## CLU Clusterin, Sus scrofa [Q29549]

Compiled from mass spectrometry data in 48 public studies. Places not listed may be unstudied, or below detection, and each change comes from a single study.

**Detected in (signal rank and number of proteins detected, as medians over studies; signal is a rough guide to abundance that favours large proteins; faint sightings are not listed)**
- cerebrospinal fluid | #6 of 740 (1 study)
- adenohypophysis | #31 of 2600 (1 study)
- blood plasma | #22 of 1000 (1 study)
- glomerulus | #96 of 1400 (1 study)
- blood serum | #47 of 320 (1 study)
- anterior pituitary cells | #220 of 6400 (1 study)
- lung | #250 of 4600 (1 study)
- breast | #190 of 2200 (1 study)
- endometrium | #300 of 5100 (1 study)
- cartilage | #37 of 54 (1 study)
- artery | #240 of 2100 (1 study)
- pituitary gland | #490 of 6400 (1 study)
- small intestine submucosa | #240 of 1300 (1 study)
- caudate nucleus | #460 of 5100 (1 study)
- mandibular alveolar bone | #130 of 400 (1 study)
- sperm | #290 of 1800 (1 study)
- lung upper lobe | #380 of 2900 (1 study)
- sperm | #300 of 1700 (1 study)
- maxillary alveolar bone | #160 of 430 (1 study)
- articular cartilage | #190 of 520 (1 study)
- vocal fold | #340 of 1600 (1 study)
- granulosa cells | #580 of 3700 (2 studies, 140 to 1000)
- skeletal muscle | #280 of 780 (1 study)
- lung lower lobe | #560 of 3200 (1 study)
- cerebral cortex | #670 of 4600 (1 study)
- fermented sausage (Sus scrofa with Lactococcus lactis) | #440 of 1900 (1 study)
- lung | #690 of 4200 (2 studies, 650 to 730)
- right atrium | #830 of 5200 (1 study)
- left ventricle | #880 of 5000 (1 study)
- pancreas | #1000 of 6500 (2 studies, 800 to 1200)
- heart | #520 of 1400 (1 study)
- left atrium | #1000 of 5200 (1 study)
- heart left ventricle | #700 of 2400 (2 studies, 530 to 860)
- right ventricle | #1200 of 5000 (1 study)
- stomach pylorus | #970 of 3000 (1 study)
- stomach fundus | #910 of 2400 (1 study)
- skeletal muscle | #990 of 2600 (2 studies, 860 to 1100)
- longissimus dorsi muscle | #1400 of 5100 (1 study)
- pancreatic ductal organoids | #1900 of 8300 (1 study)
- heart | #1000 of 2000 (2 studies, 950 to 1100)
- duodenum | #1400 of 3500 (1 study)
- kidney | #1400 of 3300 (1 study)
- proximal colon | #1500 of 3500 (1 study)
- liver | #1700 of 3700 (2 studies, 1100 to 2300)
- cecum | #1700 of 3500 (1 study)
- ileum | #1600 of 3300 (1 study)
- distal colon | #1800 of 3200 (1 study)

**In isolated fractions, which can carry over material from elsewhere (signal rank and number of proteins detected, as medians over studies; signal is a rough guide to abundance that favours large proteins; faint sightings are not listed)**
- blood serum, depleted of abundant proteins | #26 of 390 (1 study)
- milk, extracellular vesicles | #22 of 280 (1 study)
- blood plasma, depleted of abundant proteins | #70 of 1100 (1 study)
- seminal plasma, extracellular vesicles | #120 of 1500 (4 studies, 89 to 150)
- oviductal fluid, extracellular vesicles | #46 of 180 (1 study)
- small intestine, decellularized extracellular matrix | #140 of 730 (1 study)
- artery, decellularized extracellular matrix | #330 of 2400 (1 study)
- small intestine, extracellular matrix | #200 of 700 (1 study)

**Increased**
- 6 months vs 0 months old, large-body Lijiang pigs, in longissimus dorsi muscle of large-body Lijiang pigs: 1.7× (n=3)
- DMD exon 52 deletion vs wild type, younger than 1 week, in skeletal muscle of domestic pigs: 17× (n=4)
- Duchenne muscular dystrophy model (DMD exon 52 deletion) vs wild type, in skeletal muscle (tibialis cranialis) of 3.5-month-old pigs: 2.7× (n=3)